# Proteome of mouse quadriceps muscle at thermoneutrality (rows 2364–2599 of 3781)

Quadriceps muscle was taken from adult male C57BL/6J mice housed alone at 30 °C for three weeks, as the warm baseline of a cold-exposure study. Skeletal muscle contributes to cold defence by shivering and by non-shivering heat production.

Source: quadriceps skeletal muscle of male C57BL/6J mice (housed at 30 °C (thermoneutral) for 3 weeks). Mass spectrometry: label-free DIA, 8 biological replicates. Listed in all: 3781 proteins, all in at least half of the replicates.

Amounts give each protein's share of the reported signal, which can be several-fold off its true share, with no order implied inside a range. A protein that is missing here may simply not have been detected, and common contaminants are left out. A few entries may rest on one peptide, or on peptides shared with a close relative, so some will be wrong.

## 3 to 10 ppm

| gene name | protein id | name |
| --- | --- | --- |
| Abcd3 | P55096 | ATP-binding cassette sub-family D member 3 |
| Abra | Q8BUZ1 | Actin-binding Rho-activating protein |
| Acss2 | Q9QXG4 | Acetyl-coenzyme A synthetase, cytoplasmic |
| Acss3 | Q14DH7 | Acyl-CoA synthetase short-chain family member 3, mitochondrial |
| Acy1 | Q99JW2 | Aminoacylase-1 |
| Adrm1 | Q9JKV1 | Proteasomal ubiquitin receptor ADRM1 |
| Akt2 | Q60823 | RAC-beta serine/threonine-protein kinase |
| Alg5 | Q9DB25 | Dolichyl-phosphate beta-glucosyltransferase |
| Alyref | O08583 | THO complex subunit 4 |
| Ankle2 | Q6P1H6 | Ankyrin repeat and LEM domain-containing protein 2 |
| Arf6 | P62331 | ADP-ribosylation factor 6 |
| Arhgap21 | Q6DFV3 | Rho GTPase-activating protein 21 |
| Armc6 | Q8BNU0 | Armadillo repeat-containing protein 6 |
| Arpc1b | Q9WV32 | Actin-related protein 2/3 complex subunit 1B |
| Asah1 | Q9WV54 | Acid ceramidase |
| Asb2 | Q8K0L0 | Ankyrin repeat and SOCS box protein 2 |
| Asl | Q91YI0 | Argininosuccinate lyase |
| Atg3 | Q9CPX6 | Ubiquitin-like-conjugating enzyme ATG3 |
| Atg4a | Q8C9S8 | Cysteine protease ATG4A |
| Atp6v1c1 | Q9Z1G3 | V-type proton ATPase subunit C 1 |
| Atp6v1f | Q9D1K2 | V-type proton ATPase subunit F |
| Atpaf2 | Q91YY4 | ATP synthase mitochondrial F1 complex assembly factor 2 |
| Atrnl1 | Q6A051 | Attractin-like protein 1 |
| Aup1 | P70295 | Lipid droplet-regulating VLDL assembly factor AUP1 |
| Babam1 | Q3UI43 | BRISC and BRCA1-A complex member 1 |
| Brox | Q8K2Q7 | BRO1 domain-containing protein BROX |
| Bzw1 | Q9CQC6 | eIF5-mimic protein 2 |
| C1qtnf9 | Q4ZJN1 | Complement C1q and tumor necrosis factor-related protein 9 |
| C2cd2 | E9Q3C1 | C2 domain-containing protein 2 |
| Ccdc167 | Q9D162 | Coiled-coil domain-containing protein 167 |
| Ccdc6 | D3YZP9 | Coiled-coil domain-containing protein 6 |
| Ccdc91 | Q9D8L5 | Coiled-coil domain-containing protein 91 |
| Cd200 | O54901 | OX-2 membrane glycoprotein |
| Cd38 | P56528 | ADP-ribosyl cyclase/cyclic ADP-ribose hydrolase 1 |
| Cd55 | Q61475 | Complement decay-accelerating factor, GPI-anchored |
| Cd99l2 | Q8BIF0 | CD99 antigen-like protein 2 |
| Cdkl1 | Q8CEQ0 | Cyclin-dependent kinase-like 1 |
| Chmp5 | Q9D7S9 | Charged multivesicular body protein 5 |
| Clasp2 | Q8BRT1 | CLIP-associating protein 2 |
| Clcn1 | Q64347 | Chloride channel protein 1 |
| Clns1a | Q61189 | Methylosome subunit pICln |
| Clpb | Q60649 | Mitochondrial disaggregase |
| Cnp | P16330 | 2',3'-cyclic-nucleotide 3'-phosphodiesterase |
| Col18a1 | P39061 | Collagen alpha-1(XVIII) chain |
| Coq4 | Q8BGB8 | Ubiquinone biosynthesis protein COQ4 homolog, mitochondrial |
| Coro1c | Q9WUM4 | Coronin-1C |
| Cpne1 | Q8C166 | Copine-1 |
| Creg1 | O88668 | Protein CREG1 |
| Cspg4 | Q8VHY0 | Chondroitin sulfate proteoglycan 4 |
| Ctnna1 | P26231 | Catenin alpha-1 |
| Ctps1 | P70698 | CTP synthase 1 |
| Ctsl | P06797 | Procathepsin L |
| Ctsz | Q9WUU7 | Cathepsin Z |
| Cyb5d2 | Q5SSH8 | Neuferricin |
| Cyp2e1 | Q05421 | Cytochrome P450 2E1 |
| Dek | Q7TNV0 | Protein DEK |
| Dhrs7 | Q9CXR1 | Dehydrogenase/reductase SDR family member 7 |
| Dhx15 | O35286 | ATP-dependent RNA helicase DHX15 |
| Diras2 | Q5PR73 | GTP-binding protein Di-Ras2 |
| Dmac2l | Q9CRA7 | ATP synthase subunit s, mitochondrial |
| Dpp7 | Q9ET22 | Dipeptidyl peptidase 2 |
| Drap1 | Q9D6N5 | Dr1-associated corepressor |
| Dst | Q91ZU6 | Dystonin |
| Eef1e1 | Q9D1M4 | Eukaryotic translation elongation factor 1 epsilon-1 |
| Efhd2 | Q9D8Y0 | EF-hand domain-containing protein D2 |
| Efl1 | Q8C0D5 | Elongation factor-like GTPase 1 |
| Egfr | Q01279 | Epidermal growth factor receptor |
| Ehhadh | Q9DBM2 | Peroxisomal bifunctional enzyme |
| Eif4g3 | Q80XI3 | Eukaryotic translation initiation factor 4 gamma 3 |
| Emc10 | Q3TAS6 | ER membrane protein complex subunit 10 |
| Emc8 | O70378 | ER membrane protein complex subunit 8 |
| Emilin1 | Q99K41 | EMILIN-1 |
| Enpep | P16406 | Glutamyl aminopeptidase |
| Epn2 | Q8CHU3 | Epsin-2 |
| Eps15 | P42567 | Epidermal growth factor receptor substrate 15 |
| Eps15l1 | Q60902 | Epidermal growth factor receptor substrate 15-like 1 |
| Ewsr1 | Q61545 | RNA-binding protein EWS |
| Fam136a | Q9CR98 | Protein FAM136A |
| Fam98b | Q80VD1 | Protein FAM98B |
| Fancd2 | Q80V62 | Fanconi anemia group D2 protein homolog |
| Fbxo6 | Q9QZN4 | F-box only protein 6 |
| Fcgrt | Q61559 | IgG receptor FcRn large subunit p51 |
| Fdx1 | P46656 | Adrenodoxin, mitochondrial |
| Fdx2 | Q9CPW2 | Ferredoxin-2, mitochondrial |
| Fkbp4 | P30416 | Peptidyl-prolyl cis-trans isomerase FKBP4 |
| Flii | Q9JJ28 | Protein flightless-1 homolog |
| Flot1 | O08917 | Flotillin-1 |
| Flot2 | Q60634 | Flotillin-2 |
| Fnta | Q61239 | Protein farnesyltransferase/geranylgeranyltransferase type-1 subunit alpha |
| Fscn1 | Q61553 | Fascin |
| Fubp1 | Q91WJ8 | Far upstream element-binding protein 1 |
| Fyco1 | Q8VDC1 | FYVE and coiled-coil domain-containing protein 1 |
| G3bp2 | P97379 | Ras GTPase-activating protein-binding protein 2 |
| G6pdx | Q00612 | Glucose-6-phosphate 1-dehydrogenase X |
| Ganc | Q8BVW0 | Neutral alpha-glucosidase C |
| Gatc | Q8CBY0 | Glutamyl-tRNA(Gln) amidotransferase subunit C, mitochondrial |
| Gdpd1 | Q9CRY7 | Lysophospholipase D GDPD1 |
| Gdpd3 | Q99LY2 | Lysophospholipase D GDPD3 |
| Gga1 | Q8R0H9 | ADP-ribosylation factor-binding protein GGA1 |
| Ghitm | Q91VC9 | Growth hormone-inducible transmembrane protein |
| Gmppb | Q8BTZ7 | Mannose-1-phosphate guanylyltransferase catalytic subunit beta |
| Grsf1 | Q8C5Q4 | G-rich sequence factor 1 |
| Gss | P51855 | Glutathione synthetase |
| H1-1 | P43275 | Histone H1.1 |
| Hbb-y | P02104 | Hemoglobin subunit epsilon-Y2 |
| Hddc2 | Q3SXD3 | 5'-deoxynucleotidase HDDC2 |
| Hdgfl2 | Q3UMU9 | Hepatoma-derived growth factor-related protein 2 |
| Hspa12b | Q9CZJ2 | Heat shock 70 kDa protein 12B |
| Hypk | Q9CR41 | Huntingtin-interacting protein K |
| Igfn1 | Q3KNY0 | Immunoglobulin-like and fibronectin type III domain-containing protein 1 |
| Irgm1 | Q60766 | Immunity-related GTPase family M protein 1 |
| Irgq | Q8VIM9 | Immunity-related GTPase family Q protein |
| Itgb1bp2 | Q9R000 | Integrin beta-1-binding protein 2 |
| Itpr2 | Q9Z329 | Inositol 1,4,5-trisphosphate-gated calcium channel ITPR2 |
| Khk | P97328 | Ketohexokinase |
| Kif1b | Q60575 | Kinesin-like protein KIF1B |
| Kif1c/Kif1b | O35071 | Kinesin-like protein KIF1C |
| Klkb1 | P26262 | Plasma kallikrein |
| Lman2l | P59481 | VIP36-like protein |
| Lnpep | Q8C129 | Leucyl-cystinyl aminopeptidase |
| Lpl | P11152 | Lipoprotein lipase |
| Lrp1 | Q91ZX7 | Prolow-density lipoprotein receptor-related protein 1 |
| Lrrc2 | Q8VDB8 | Leucine-rich repeat-containing protein 2 |
| Lsm12 | Q9D0R8 | Protein LSM12 |
| Lsm7 | Q9CQQ8 | U6 snRNA-associated Sm-like protein LSm7 |
| Macf1 | Q9QXZ0 | Microtubule-actin cross-linking factor 1, isoforms 1/2/3/4 |
| Mapkapk5 | O54992 | MAP kinase-activated protein kinase 5 |
| Mbl2 | P41317 | Mannose-binding protein C |
| Mcat | Q8R3F5 | Malonyl-CoA-acyl carrier protein transacylase, mitochondrial |
| Mecp2 | Q9Z2D6 | Methyl-CpG-binding protein 2 |
| Mfge8 | P21956 | Lactadherin |
| Mfsd3 | Q5U419 | Major facilitator superfamily domain-containing protein 3 |
| Mia3 | Q8BI84 | Transport and Golgi organization protein 1 homolog |
| Micos10 | Q7TNS2 | MICOS complex subunit Mic10 |
| Mindy1 | Q76LS9 | Ubiquitin carboxyl-terminal hydrolase MINDY-1 |
| Minpp1 | Q9Z2L6 | Multiple inositol polyphosphate phosphatase 1 |
| Mipep | A6H611 | Mitochondrial intermediate peptidase |
| Mob4 | Q6PEB6 | MOB-like protein phocein |
| Mrc2 | Q64449 | C-type mannose receptor 2 |
| Mrpl14 | Q9D1I6 | Large ribosomal subunit protein uL14m |
| Mrpl21 | Q9D1N9 | Large ribosomal subunit protein bL21m |
| Mrpl24 | Q9CQ06 | Large ribosomal subunit protein uL24m |
| Mrpl47 | Q8K2Y7 | Large ribosomal subunit protein uL29m |
| Mrpl50 | Q8VDT9 | Large ribosomal subunit protein mL50 |
| Mrpl9 | Q99N94 | Large ribosomal subunit protein bL9m |
| Mrps22 | Q9CXW2 | Small ribosomal subunit protein mS22 |
| Mrps28 | Q9CY16 | Small ribosomal subunit protein bS1m |
| Mrps30 | Q9D0G0 | Large ribosomal subunit protein mL65 |
| Mstn | O08689 | Growth/differentiation factor 8 |
| Mup1/Mup2 | P11588 | Major urinary protein 1 |
| Naprt | Q8CC86 | Nicotinate phosphoribosyltransferase |
| Nherf2 | Q9JHL1 | Na(+)/H(+) exchange regulatory cofactor NHE-RF2 |
| Nrdc | Q8BHG1 | Nardilysin |
| Nudt3 | Q9JI46 | Diphosphoinositol polyphosphate phosphohydrolase 1 |
| Oxsm | Q9D404 | 3-oxoacyl-[acyl-carrier-protein] synthase, mitochondrial |
| Parp3 | Q3ULW8 | Protein mono-ADP-ribosyltransferase PARP3 |
| Parva | Q9EPC1 | Alpha-parvin |
| Pcnp | Q6P8I4 | PEST proteolytic signal-containing nuclear protein |
| Pctp | P53808 | Phosphatidylcholine transfer protein |
| Pelo | Q80X73 | Protein pelota homolog |
| Per2 | O54943 | Period circadian protein homolog 2 |
| Pglyrp2 | Q8VCS0 | N-acetylmuramoyl-L-alanine amidase |
| Pigs | Q6PD26 | GPI-anchor transamidase component PIGS |
| Pip4k2b | Q80XI4 | Phosphatidylinositol 5-phosphate 4-kinase type-2 beta |
| Plbd2 | Q3TCN2 | Putative phospholipase B-like 2 |
| Plp2 | Q9R1Q7 | Proteolipid protein 2 |
| Plpp3 | Q99JY8 | Phospholipid phosphatase 3 |
| Pnpla8 | Q8K1N1 | Calcium-independent phospholipase A2-gamma |
| Pomgnt2 | Q8BW41 | Protein O-linked-mannose beta-1,4-N-acetylglucosaminyltransferase 2 |
| Ppat | Q8CIH9 | Amidophosphoribosyltransferase |
| Ppm1f | Q8CGA0 | Protein phosphatase 1F |
| Ppox | P51175 | Protoporphyrinogen oxidase |
| Ppp2r2d | Q925E7 | Serine/threonine-protein phosphatase 2A 55 kDa regulatory subunit B delta isoform |
| Prg2 | Q61878 | Bone marrow proteoglycan |
| Prkca/Prkcd/Prkcb/… | P20444 | Protein kinase C alpha type |
| Prmt5 | Q8CIG8 | Protein arginine N-methyltransferase 5 |
| Psph | Q99LS3 | Phosphoserine phosphatase |
| Pycr3 | Q9DCC4 | Pyrroline-5-carboxylate reductase 3 |
| Rab22a | P35285 | Ras-related protein Rab-22A |
| Rab6a | P35279 | Ras-related protein Rab-6A |
| Ranbp3 | Q9CT10 | Ran-binding protein 3 |
| Rap1gds1 | E9Q912 | Rap1 GTPase-GDP dissociation stimulator 1 |
| Rbm39 | Q8VH51 | RNA-binding protein 39 |
| Rbm8a | Q9CWZ3 | RNA-binding protein 8A |
| Rcan1 | Q9JHG6 | Calcipressin-1 |
| Rcc1 | Q8VE37 | Regulator of chromosome condensation |
| Rp1 | P56716 | Oxygen-regulated protein 1 |
| Rpia | P47968 | Ribose-5-phosphate isomerase |
| Rrbp1 | Q99PL5 | Ribosome-binding protein 1 |
| Sec62 | Q8BU14 | Translocation protein SEC62 |
| Selenot | P62342 | Thioredoxin reductase-like selenoprotein T |
| Serhl | Q9EPB5 | Serine hydrolase-like protein |
| Serinc3 | Q9QZI9 | Serine incorporator 3 |
| Serping1 | P97290 | Plasma protease C1 inhibitor |
| Sf3b1 | Q99NB9 | Splicing factor 3B subunit 1 |
| Slc25a1 | Q8JZU2 | Tricarboxylate transport protein, mitochondrial |
| Slc2a1 | P17809 | Solute carrier family 2, facilitated glucose transporter member 1 |
| Snca | O55042 | Alpha-synuclein |
| Snrnp70 | Q62376 | U1 small nuclear ribonucleoprotein 70 kDa |
| Snrpa1 | P57784 | U2 small nuclear ribonucleoprotein A' |
| Snrpg | P62309 | Small nuclear ribonucleoprotein G |
| Spcs3 | Q6ZWQ7 | Signal peptidase complex subunit 3 |
| Srrt | Q99MR6 | Serrate RNA effector molecule homolog |
| Srsf5/Srsf6 | O35326 | Serine/arginine-rich splicing factor 5 |
| Steap3 | Q8CI59 | Metalloreductase STEAP3 |
| Stoml2 | Q99JB2 | Stomatin-like protein 2, mitochondrial |
| Supt5h | O55201 | Transcription elongation factor SPT5 |
| Svip | Q3UZP4 | Small VCP/p97-interacting protein |
| Svs5 | P30933 | Seminal vesicle secretory protein 5 |
| Szrd1 | Q6NXN1 | SUZ RNA-binding domain-containing |
| Tango2 | P54797 | Transport and Golgi organization 2 homolog |
| Tbrg4 | Q91YM4 | FAST kinase domain-containing protein 4 |
| Tesk2 | Q8VCT9 | Dual specificity testis-specific protein kinase 2 |
| Tfrc | Q62351 | Transferrin receptor protein 1 |
| Thbs1 | P35441 | Thrombospondin-1 |
| Thrap3 | Q569Z6 | Thyroid hormone receptor-associated protein 3 |
| Thumpd1 | Q99J36 | THUMP domain-containing protein 1 |
| Timmdc1 | Q8BUY5 | Complex I assembly factor TIMMDC1, mitochondrial |
| Tmcc1 | Q69ZZ6 | Transmembrane and coiled-coil domains protein 1 |
| Tmed1 | Q3V009 | Transmembrane emp24 domain-containing protein 1 |
| Tmx1 | Q8VBT0 | Thioredoxin-related transmembrane protein 1 |
| Tomm22 | Q9CPQ3 | Mitochondrial import receptor subunit TOM22 homolog |
| Tra2b | P62996 | Transformer-2 protein homolog beta |
| Ttc19 | Q8CC21 | Tetratricopeptide repeat protein 19, mitochondrial |
| Tubb3 | Q9ERD7 | Tubulin beta-3 chain |
| Ubfd1 | Q78JW9 | Ubiquitin domain-containing protein UBFD1 |
| Ublcp1 | Q8BGR9 | Ubiquitin-like domain-containing CTD phosphatase 1 |
| Ubr3 | Q5U430 | E3 ubiquitin-protein ligase UBR3 |
| Usp2 | O88623 | Ubiquitin carboxyl-terminal hydrolase 2 |
| Vkorc1l1 | Q6TEK5 | Vitamin K epoxide reductase complex subunit 1-like protein 1 |
| Vldlr | P98156 | Very low-density lipoprotein receptor |
| Vps13c | Q8BX70 | Intermembrane lipid transfer protein VPS13C |
| Vps26b | Q8C0E2 | Vacuolar protein sorting-associated protein 26B |
| Wdr77 | Q99J09 | Methylosome protein WDR77 |
| Wdsub1 | Q9D0I6 | WD repeat, SAM and U-box domain-containing protein 1 |
| Xpo7 | Q9EPK7 | Exportin-7 |